## High temperature lethal protein 1 (HTL1), Saccharomyces cerevisiae

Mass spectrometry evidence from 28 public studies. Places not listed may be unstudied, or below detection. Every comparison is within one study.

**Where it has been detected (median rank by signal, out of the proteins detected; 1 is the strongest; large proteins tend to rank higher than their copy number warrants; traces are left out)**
colonies  #890 of 2500 (1 study)
cultured cells  #1800 of 3800 (23 studies, middle half 1300 to 2500)

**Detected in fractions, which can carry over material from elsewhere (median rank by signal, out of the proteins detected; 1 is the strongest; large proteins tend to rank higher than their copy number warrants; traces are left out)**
cultured cells, nucleus  #390 of 3300 (1 study)
cultured cells, chromatin  #680 of 4600 (1 study)

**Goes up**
Saccharomyces cerevisiae cells; Hsf1 depletion with Msn2/Msn4 deletion vs wild type, at 42 °C for 60 min: 2.1x (n=3)

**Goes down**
chromatin fraction of alpha-factor G1-arrested Saccharomyces cerevisiae cells; Zeocin vs untreated, in wild-type cells: 3.4x (n=3)

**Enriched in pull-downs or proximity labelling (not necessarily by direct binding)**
anti-HA pull-downs from Saccharomyces cerevisiae cell lysates; HA-PUB1 WT pull-down vs background control pull-down: 6x (n=5)